## NAD-dependent protein deacylase sirtuin-5, mitochondrial (SIRT5) in Macaca fascicularis [G7P4G1]

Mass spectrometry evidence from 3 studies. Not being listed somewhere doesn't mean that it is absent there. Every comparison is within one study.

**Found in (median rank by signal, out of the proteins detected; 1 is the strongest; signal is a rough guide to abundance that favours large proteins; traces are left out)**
sperm: rank 540 of 1500 (1 study)
spinal cord: rank 1800 of 5200 (1 study)
cerebral cortex: rank 2100 of 5300 (1 study)

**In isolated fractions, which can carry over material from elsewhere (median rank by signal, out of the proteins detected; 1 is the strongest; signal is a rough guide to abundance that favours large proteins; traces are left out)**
cerebral cortex, synaptosomes: rank 880 of 7900 (1 study)